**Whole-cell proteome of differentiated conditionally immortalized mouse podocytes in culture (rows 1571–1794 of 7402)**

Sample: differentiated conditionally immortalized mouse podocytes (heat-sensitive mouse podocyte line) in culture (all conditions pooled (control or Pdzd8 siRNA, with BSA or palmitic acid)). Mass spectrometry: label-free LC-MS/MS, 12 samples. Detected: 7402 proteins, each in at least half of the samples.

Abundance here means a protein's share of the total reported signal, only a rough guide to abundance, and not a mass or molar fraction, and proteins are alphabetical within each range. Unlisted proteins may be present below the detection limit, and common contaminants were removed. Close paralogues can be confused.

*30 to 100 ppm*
Aak1 (AP2-associated protein kinase 1) [Q3UHJ0]; Abat (4-aminobutyrate aminotransferase, mitochondrial) [P61922]; Acad11 (Acyl-CoA dehydrogenase family member 11) [Q80XL6]; Acap2 (Arf-GAP with coiled-coil, ANK repeat and PH domain-containing protein 2) [Q6ZQK5]; Add1 (Alpha-adducin) [Q9QYC0]; Adprh (ADP-ribosylhydrolase ARH1) [P54923]; Afg3l2 (Mitochondrial inner membrane m-AAA protease component AFG3L2) [Q8JZQ2]; Amot (Angiomotin) [Q8VHG2]; Anapc1 (Anaphase-promoting complex subunit 1) [P53995]; Ankrd17 (Ankyrin repeat domain-containing protein 17) [Q99NH0]; Arf4 (ADP-ribosylation factor 4) [P61750]; Arfgap3 (ADP-ribosylation factor GTPase-activating protein 3) [Q9D8S3]; Arhgap17 (Rho GTPase-activating protein 17) [Q3UIA2]; Arhgap35 (Rho GTPase-activating protein 35) [Q91YM2]; Arhgef5 (Rho guanine nucleotide exchange factor 5) [E9Q7D5]; Arl8b (ADP-ribosylation factor-like protein 8B) [Q9CQW2]; Arpc5l (Actin-related protein 2/3 complex subunit 5-like protein) [Q9D898]; Arpin (Arpin) [Q9D0A3]; Atad3a (ATPase family AAA domain-containing protein 3A) [Q925I1]; Baz1b (Tyrosine-protein kinase BAZ1B) [Q9Z277]; Bcar1 (Breast cancer anti-estrogen resistance protein 1) [Q61140]; Bclaf1 (Bcl-2-associated transcription factor 1) [Q8K019]; Camk2d (Calcium/calmodulin-dependent protein kinase type II subunit delta) [Q6PHZ2]; Camk2g (Calcium/calmodulin-dependent protein kinase type II subunit gamma) [Q923T9]; Cbx5 (Chromobox protein homolog 5) [Q61686]; Cc2d1b (Coiled-coil and C2 domain-containing protein 1B) [Q8BRN9].
Ccar1 (Cell division cycle and apoptosis regulator protein 1) [Q8CH18]; Ccar2 (Cell cycle and apoptosis regulator protein 2) [Q8VDP4]; Cd109 (CD109 antigen) [Q8R422]; Cdc23 (Cell division cycle protein 23 homolog) [Q8BGZ4]; Cdc73 (Parafibromin) [Q8JZM7]; Cdk6 (Cyclin-dependent kinase 6) [Q64261]; Cdkn2aip (CDKN2A-interacting protein) [Q8BI72]; Cers5 (Ceramide synthase 5) [Q9D6K9]; Cfdp1 (Craniofacial development protein 1) [O88271]; Chdh (Choline dehydrogenase, mitochondrial) [Q8BJ64]; Cherp (Calcium homeostasis endoplasmic reticulum protein) [Q8CGZ0]; Chmp2b (Charged multivesicular body protein 2b) [Q8BJF9]; Chmp3 (Charged multivesicular body protein 3) [Q9CQ10]; Clip2 (CAP-Gly domain-containing linker protein 2) [Q9Z0H8]; Cln5 (Bis(monoacylglycero)phosphate synthase CLN5) [Q3UMW8]; Clpx (ATP-dependent clpX-like chaperone, mitochondrial) [Q9JHS4]; Cobl (Protein cordon-bleu) [Q5NBX1]; Col5a1 (Collagen alpha-1(V) chain) [O88207]; Cpped1 (Serine/threonine-protein phosphatase CPPED1) [Q8BFS6]; Cpsf7 (Cleavage and polyadenylation specificity factor subunit 7) [Q8BTV2]; Cr1l (Complement component receptor 1-like protein) [Q64735]; Crot (Peroxisomal carnitine O-octanoyltransferase) [Q9DC50]; Crybg1 (Crystallin beta-gamma domain containing 1) [A0A0G2JG52]; Ctbp2 (C-terminal-binding protein 2) [P56546]; Ctbs (Di-N-acetylchitobiase) [Q8R242]; Cul4a (Cullin-4A) [Q3TCH7].
Ddx21 (Nucleolar RNA helicase 2) [Q9JIK5]; Decr1 (2,4-dienoyl-CoA reductase [(3E)-enoyl-CoA-producing], mitochondrial) [Q9CQ62]; Dek (Protein DEK) [Q7TNV0]; Dlat (Dihydrolipoyllysine-residue acetyltransferase component of pyruvate dehydrogenase complex, mitochondrial) [Q8BMF4]; Dnaja3 (DnaJ homolog subfamily A member 3, mitochondrial) [Q99M87]; Dnajc2 (DnaJ homolog subfamily C member 2) [P54103]; Dpp6 (A-type potassium channel modulatory protein DPP6) [Q9Z218]; Drg1 (Developmentally-regulated GTP-binding protein 1) [P32233]; Dynll1 (Dynein light chain 1, cytoplasmic) [P63168]; Eci1 (Enoyl-CoA delta isomerase 1, mitochondrial) [P42125]; Efl1 (Elongation factor-like GTPase 1) [Q8C0D5]; Elp1 (Elongator complex protein 1) [Q7TT37]; Eps15 (Epidermal growth factor receptor substrate 15) [P42567]; Exoc5 (Exocyst complex component 5) [Q3TPX4]; Exoc6b (Exocyst complex component 6B) [A6H5Z3]; Exoc8 (Exocyst complex component 8) [Q6PGF7]; Fas (Tumor necrosis factor receptor superfamily member 6) [P25446]; Fbxo6 (F-box only protein 6) [Q9QZN4]; Fgd3 (FYVE, RhoGEF and PH domain-containing protein 3) [O88842]; Fnta (Protein farnesyltransferase/geranylgeranyltransferase type-1 subunit alpha) [Q61239]; Fryl (FRY like transcription coactivator) [F8VQ05]; Fuca2 (Plasma alpha-L-fucosidase) [Q99KR8]; Fus (RNA-binding protein FUS) [P56959]; Galnt7 (N-acetylgalactosaminyltransferase 7) [Q80VA0]; Gapvd1 (GTPase-activating protein and VPS9 domain-containing protein 1) [Q6PAR5]; Gdf15 (Growth/differentiation factor 15) [Q9Z0J7].
Gigyf2 (GRB10-interacting GYF protein 2) [Q6Y7W8]; Glyr1 (Cytokine-like nuclear factor N-PAC) [Q922P9]; Gmppb (Mannose-1-phosphate guanylyltransferase catalytic subunit beta) [Q8BTZ7]; Gnaq (Guanine nucleotide-binding protein G(q) subunit alpha) [P21279]; Grb2 (Growth factor receptor-bound protein 2) [Q60631]; Grhpr (Glyoxylate reductase/hydroxypyruvate reductase) [Q91Z53]; Gsk3a (Glycogen synthase kinase-3 alpha) [Q2NL51]; Gss (Glutathione synthetase) [P51855]; Hagh (Hydroxyacylglutathione hydrolase, mitochondrial) [Q99KB8]; Hdac1 (Histone deacetylase 1) [O09106]; Hdac2 (Histone deacetylase 2) [P70288]; Hk2 (Hexokinase-2) [O08528]; Hmgb2 (High mobility group protein B2) [P30681]; Homer3 (Homer protein homolog 3) [Q99JP6]; Ivd (Isovaleryl-CoA dehydrogenase, mitochondrial) [Q9JHI5]; Kif1c (Kinesin-like protein KIF1C) [O35071]; Larp4b (La-related protein 4B) [Q6A0A2]; Lonp2 (Lon protease homolog 2, peroxisomal) [Q9DBN5]; Lrrc58 (Leucine-rich repeat-containing protein 58) [Q3UGP9]; Magi3 (Membrane-associated guanylate kinase, WW and PDZ domain-containing protein 3) [Q9EQJ9]; Map7d1 (MAP7 domain-containing protein 1) [A2AJI0]; Mapre3 (Microtubule-associated protein RP/EB family member 3) [Q6PER3]; Mcam (Cell surface glycoprotein MUC18) [Q8R2Y2]; Mccc2 (Methylcrotonoyl-CoA carboxylase beta chain, mitochondrial) [Q3ULD5]; Mgll (Monoglyceride lipase) [O35678]; Mia2 (Melanoma inhibitory activity protein 2) [Q91ZV0].
Mri1 (Methylthioribose-1-phosphate isomerase) [Q9CQT1]; Msh6 (DNA mismatch repair protein Msh6) [P54276]; Mydgf (Myeloid-derived growth factor) [Q9CPT4]; Myo9a (Unconventional myosin-IXa) [Q8C170]; Ncln (BOS complex subunit NCLN) [Q8VCM8]; Ncoa5 (Nuclear receptor coactivator 5) [Q91W39]; Nedd4l (E3 ubiquitin-protein ligase NEDD4-like) [Q8CFI0]; Nek7 (Serine/threonine-protein kinase Nek7) [Q9ES74]; Nf1 (Neurofibromin) [Q04690]; Nit2 (Omega-amidase NIT2) [Q9JHW2]; Nln (Neurolysin, mitochondrial) [Q91YP2]; Nrp1 (Neuropilin-1) [P97333]; Nrp2 (Neuropilin-2) [O35375]; Nt5e (5'-nucleotidase) [Q61503]; Ntn1 (Netrin-1) [O09118]; Nub1 (NEDD8 ultimate buster 1) [P54729]; Nup54 (Nuclear pore complex protein Nup54) [Q8BTS4]; Pacsin3 (Protein kinase C and casein kinase II substrate protein 3) [Q99JB8]; Pbdc1 (Protein PBDC1) [Q9D0B6]; Pdcd5 (Programmed cell death protein 5) [P56812]; Pdpr (Pyruvate dehydrogenase phosphatase regulatory subunit, mitochondrial) [Q7TSQ8]; Pgm3 (Phosphoacetylglucosamine mutase) [Q9CYR6]; Pgrmc2 (Membrane-associated progesterone receptor component 2) [Q80UU9]; Pip4k2c (Phosphatidylinositol 5-phosphate 4-kinase type-2 gamma) [Q91XU3]; Pkhd1 (Fibrocystin) [E9PZ36]; Pla1a (Phospholipase A1 member A) [Q8VI78].
Plekha2 (Pleckstrin homology domain-containing family A member 2) [Q9ERS5]; Plpbp (Pyridoxal phosphate homeostasis protein) [Q9Z2Y8]; Plxdc2 (Plexin domain-containing protein 2) [Q9DC11]; Pmpcb (Mitochondrial-processing peptidase subunit beta) [Q9CXT8]; Ppfia1 (Ppfia1 protein) [B2RXQ2]; Ppm1g (Protein phosphatase 1G) [Q61074]; Ppp2r2a (Serine/threonine-protein phosphatase 2A 55 kDa regulatory subunit B alpha isoform) [Q6P1F6]; Preb (Guanine nucleotide-exchange factor SEC12) [Q9WUQ2]; Prpf31 (U4/U6 small nuclear ribonucleoprotein Prp31) [Q8CCF0]; Psmb2 (Proteasome subunit beta type-2) [Q9R1P3]; Psme4 (Proteasome activator complex subunit 4) [Q5SSW2]; Ptpn12 (Tyrosine-protein phosphatase non-receptor type 12) [P35831]; Ptprj (Receptor-type tyrosine-protein phosphatase eta) [Q64455]; Pycr2 (Pyrroline-5-carboxylate reductase 2) [Q922Q4]; Pycr3 (Pyrroline-5-carboxylate reductase 3) [Q9DCC4]; Rab14 (Ras-related protein Rab-14) [Q91V41]; Rab3gap1 (Rab3 GTPase-activating protein catalytic subunit) [Q80UJ7]; Rab3gap2 (Rab3 GTPase-activating protein non-catalytic subunit) [Q8BMG7]; Rab5c (Ras-related protein Rab-5C) [P35278]; Ranbp3 (Ran-binding protein 3) [Q9CT10]; Rap1gds1 (Rap1 GTPase-GDP dissociation stimulator 1) [E9Q912]; Rasa1 (RAS p21 protein activator 1) [E9PYG6]; Rbbp7 (Histone-binding protein RBBP7) [Q60973]; Rbm10 (RNA-binding protein 10) [Q99KG3]; Ripor1 (Rho family-interacting cell polarization regulator 1) [Q68FE6]; Rpl18a (Large ribosomal subunit protein eL20) [P62717].
Rpl21 (Large ribosomal subunit protein eL21) [O09167]; Rpl24 (Large ribosomal subunit protein eL24) [Q8BP67]; Rpl30 (Large ribosomal subunit protein eL30) [P62889]; Rps19 (Small ribosomal subunit protein eS19) [Q9CZX8]; Rps6ka1 (Ribosomal protein S6 kinase alpha-1) [P18653]; Sacs (Sacsin) [Q9JLC8]; Sart1 (U4/U6.U5 tri-snRNP-associated protein 1) [Q9Z315]; Scrn3 (Secernin-3) [Q3TMH2]; Scyl2 (SCY1-like protein 2) [Q8CFE4]; Sdc1 (Syndecan-1) [P18828]; Sec22b (Vesicle-trafficking protein SEC22b) [O08547]; Sec24d (Sec24 related gene family, member D (S. cerevisiae)) [Q6NXL1]; Sema3a (Semaphorin-3A) [O08665]; Septin8 (Septin-8) [Q8CHH9]; Sf3a3 (Splicing factor 3A subunit 3) [Q9D554]; Shc1 (SHC-transforming protein 1) [P98083]; Shroom4 (Protein Shroom4) [Q1W617]; Siae (Sialate O-acetylesterase) [P70665]; Sil1 (Nucleotide exchange factor SIL1) [Q9EPK6]; Skic2 (Superkiller complex protein 2) [Q6NZR5]; Skic8 (Superkiller complex protein 8) [Q9ERF3]; Slc22a23 (Solute carrier family 22 member 23) [Q3UHH2]; Smarcc2 (SWI/SNF complex subunit SMARCC2) [Q6PDG5]; Smchd1 (Structural maintenance of chromosomes flexible hinge domain-containing protein 1) [Q6P5D8]; Smpdl3b (Acid sphingomyelinase-like phosphodiesterase 3b) [P58242]; Sod2 (Superoxide dismutase [Mn], mitochondrial) [P09671].
Srgap2 (SLIT-ROBO Rho GTPase-activating protein 2) [Q91Z67]; Sri (Sorcin) [Q6P069]; Srpra (Signal recognition particle receptor subunit alpha) [Q9DBG7]; Srsf5 (Serine/arginine-rich splicing factor 5) [O35326]; Srsf7 (Serine/arginine-rich splicing factor 7) [Q8BL97]; Stam (Signal transducing adapter molecule 1) [P70297]; Stk25 (Serine/threonine-protein kinase 25) [Q9Z2W1]; Stub1 (E3 ubiquitin-protein ligase CHIP) [Q9WUD1]; Sumf2 (Inactive C-alpha-formylglycine-generating enzyme 2) [Q8BPG6]; Syap1 (Synapse-associated protein 1) [Q9D5V6]; Syne3 (Nesprin-3) [Q4FZC9]; Synj1 (Synaptojanin-1) [Q8CHC4]; Tanc1 (Protein TANC1) [Q0VGY8]; Tbcd (Tubulin-specific chaperone D) [Q8BYA0]; Tbcel (Tubulin-specific chaperone cofactor E-like protein) [Q8C5W3]; Tbl2 (Transducin beta-like protein 2) [Q9R099]; Thoc1 (THO complex subunit 1) [Q8R3N6]; Tmed2 (Transmembrane emp24 domain-containing protein 2) [Q9R0Q3]; Tmx4 (Thioredoxin-related transmembrane protein 4) [Q8C0L0]; Tnrc6b (Trinucleotide repeat-containing gene 6B protein) [Q8BKI2]; Tomm40 (Mitochondrial import receptor subunit TOM40 homolog) [Q9QYA2]; Trio (Triple functional domain protein) [Q0KL02]; Tsg101 (Tumor susceptibility gene 101 protein) [Q61187]; Uaca (Uveal autoantigen with coiled-coil domains and ankyrin repeats) [Q8CGB3]; Ubfd1 (Ubiquitin domain-containing protein UBFD1) [Q78JW9]; Umps (Uridine 5'-monophosphate synthase) [P13439].
Uqcrc2 (Cytochrome b-c1 complex subunit 2, mitochondrial) [Q9DB77]; Usp10 (Ubiquitin carboxyl-terminal hydrolase 10) [P52479]; Vac14 (Protein VAC14 homolog) [Q80WQ2]; Vapa (Vesicle-associated membrane protein-associated protein A) [Q9WV55]; Vapb (Vesicle-associated membrane protein-associated protein B) [Q9QY76]; Vbp1 (Prefoldin subunit 3) [P61759]; Vps13a (Intermembrane lipid transfer protein VPS13A) [Q5H8C4]; Vps41 (Vacuolar protein sorting-associated protein 41 homolog) [Q5KU39]; Wbp11 (WW domain-binding protein 11) [Q923D5]; Wdr11 (WD repeat-containing protein 11) [Q8K1X1]; Wdr35 (WD repeat-containing protein 35) [Q8BND3]; Xrcc6 (X-ray repair cross-complementing protein 6) [P23475]; Xrn1 (5'-3' exoribonuclease 1) [P97789]; Zc3h15 (Zinc finger CCCH domain-containing protein 15) [Q3TIV5]; Zfr (Zinc finger RNA-binding protein) [O88532]; Znf207 (BUB3-interacting and GLEBS motif-containing protein ZNF207) [Q9JMD0].